== Mitochondrial outer membrane protein SLC25A46 (SLC25A46) in Gallus gallus ==

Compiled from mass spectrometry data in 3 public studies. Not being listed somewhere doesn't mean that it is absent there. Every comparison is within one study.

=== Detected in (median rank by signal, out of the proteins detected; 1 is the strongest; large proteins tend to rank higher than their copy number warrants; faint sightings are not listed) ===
- liver — no. 2900 of 5300 (1 study)
- brain — no. 3600 of 6300 (1 study)

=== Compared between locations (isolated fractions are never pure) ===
- migrasomes (trypsin) vs cell body — Gallus gallus embryo cells — 2.1× higher (n=2)